Mus musculus Nrxn2 – Neurexin-2

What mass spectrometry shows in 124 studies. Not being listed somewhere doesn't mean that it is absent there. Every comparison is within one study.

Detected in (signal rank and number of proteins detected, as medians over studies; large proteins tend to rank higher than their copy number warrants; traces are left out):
* cerebrospinal fluid: rank 270 of 1900 (4 studies, 190 to 340)
* thalamus: rank 980 of 8800 (1 study)
* mixed forebrain culture: rank 810 of 3300 (1 study)
* cortical neurons: rank 1300 of 5400 (6 studies, 670 to 2200)
* cultured hippocampal neurons: rank 1200 of 4400 (1 study)
* hypothalamus: rank 1600 of 6300 (5 studies, 1400 to 2500)
* hippocampal neurons: rank 1800 of 7300 (2 studies, 1800 to 1900)
* brain: rank 1700 of 5800 (32 studies, middle half 1400 to 2200)
* cerebellum: rank 1800 of 6000 (7 studies, 1600 to 2500)
* cerebral cortex: rank 1800 of 5000 (11 studies, middle half 1600 to 2400)
* cortico-hippocampal neurons: rank 1600 of 3800 (1 study)
* primary neurons: rank 2500 of 9200 (1 study)
* prefrontal cortex: rank 2000 of 5600 (4 studies, 1400 to 2300)
* brainstem: rank 2000 of 5000 (2 studies, 1400 to 2600)
* hippocampus: rank 2200 of 4900 (28 studies, middle half 1600 to 2700)
* striatum: rank 2400 of 5700 (7 studies, 720 to 3100)
* medial prefrontal cortex: rank 1600 of 2400 (1 study)
* nucleus accumbens: rank 2600 of 5400 (1 study)
* midbrain: rank 2600 of 5100 (1 study)
* retina: rank 3100 of 6700 (4 studies, 2500 to 3700)
* spinal cord: rank 2800 of 5300 (2 studies, 1600 to 4000)
* kidney: rank 3600 of 8200 (2 studies, 3100 to 4100)
* neocortex: rank 3000 of 5100 (1 study)
* skeletal muscle: rank 2900 of 4600 (1 study)
* cortex: rank 3200 of 5400 (2 studies, 2800 to 3600)
* neural retina: rank 3700 of 6200 (2 studies, 3500 to 3800)
* dentate gyrus: rank 3200 of 4700 (1 study)
* spinal cord stem cell cultures: rank 5300 of 7700 (1 study)

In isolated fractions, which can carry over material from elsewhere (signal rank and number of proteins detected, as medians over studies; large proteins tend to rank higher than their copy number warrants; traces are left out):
* cerebral cortex, synaptoneurosomes: rank 430 of 8600 (1 study)
* brain, membranes: rank 500 of 4300 (2 studies, 460 to 540)
* cerebral cortex, synaptosomes: rank 690 of 6400 (2 studies, 610 to 760)
* hippocampus, synaptosomes: rank 750 of 6400 (2 studies, 640 to 870)
* forebrain, integral membranes: rank 490 of 1900 (1 study)
* cerebral cortex, cytosol: rank 1100 of 8200 (1 study)
* frontal cortex, synaptosomes: rank 670 of 3000 (1 study)
* cortical cultures, culture medium: rank 650 of 2500 (1 study)
* brain, synaptic vesicles: rank 820 of 3100 (1 study)
* brain and spinal cord, myelin: rank 1000 of 4400 (1 study)
* hippocampus, cytosol: rank 1400 of 7800 (1 study)
* striatum, synaptosomes: rank 1900 of 7800 (1 study)

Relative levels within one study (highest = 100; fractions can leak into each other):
* brain 100, liver 28, kidney 22
* brain 100, kidney 27, liver 27
* brain 100

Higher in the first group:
* pexidartinib (PLX3397) microglia depletion vs untreated control [cerebrospinal fluid of 3-month-old C57BL/6J mice]: 1.6x (n=9)

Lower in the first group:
* 4 weeks vs 1 week of age [brain of C57BL/6J mice]: 2.5x (n=9)

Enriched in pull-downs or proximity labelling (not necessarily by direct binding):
* light irradiation (100 mA) vs no light [biotin-labeled proteins enriched from mouse cerebellum after in vivo photo-proximity labeling with GRID2 nanobody Nb381-DBF and labeling reagent 1]: 7.7x (n=2)
* light irradiation (50 mA) vs no light [biotin-labeled proteins enriched from mouse cerebellum after in vivo photo-proximity labeling with GRID2 nanobody Nb381-DBF and labeling reagent 1]: 3.5x (n=2)
* light irradiation (100 mA) vs no light [biotin-labeled proteins enriched from mouse cerebellum after in vivo photo-proximity labeling with GRID2 nanobody Nb381-DBF and labeling reagent 2]: 22x (n=2)
* light irradiation (50 mA) vs 0 mA [biotin-labeled proteins enriched from mouse cerebellum after in vivo photo-proximity labeling with GRID2 nanobody Nb381-DBF and labeling reagent 2]: 16x (n=2); this study has 3 more such comparisons
* anti-α1 IP vs anti-Gria2/3 control IP [immunoprecipitates from mouse hippocampus extract]: 9.3x (n=4)
* anti-α1 IP vs anti-Gria2/3 control IP [immunoprecipitates from mouse olfactory bulb extract]: 4.6x (n=4)

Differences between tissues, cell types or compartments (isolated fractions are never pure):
* brain capillary fraction vs whole brain lysate [Mus musculus]: 6.4x lower (n=4)
* isolated brain endothelial cells vs full brain tissue [Mus musculus]: 21x lower (n=4)
* kidney vs brain [Mus musculus]: 4.6x lower (n=2)
* kidney vs brain [Mus musculus]: 3.8x lower (n=2)
* liver vs brain [Mus musculus]: 3.5x lower (n=2)
* liver vs brain [Mus musculus]: 3.8x lower (n=2)